== RNA cytidine acetyltransferase (CHLRE_03g192850v5) in Chlamydomonas reinhardtii ==

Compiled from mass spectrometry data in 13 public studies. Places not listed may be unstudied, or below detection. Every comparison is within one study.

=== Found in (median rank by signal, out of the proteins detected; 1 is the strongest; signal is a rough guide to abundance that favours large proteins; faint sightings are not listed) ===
• cultured cells — no. 1300 of 3000 (11 studies, middle half 1100 to 1700)

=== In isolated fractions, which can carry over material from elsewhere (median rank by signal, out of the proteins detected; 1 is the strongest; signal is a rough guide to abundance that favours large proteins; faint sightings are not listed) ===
• cultured cells, nucleus — no. 95 of 460 (1 study)
• cultured cells, membranes — no. 450 of 1800 (1 study)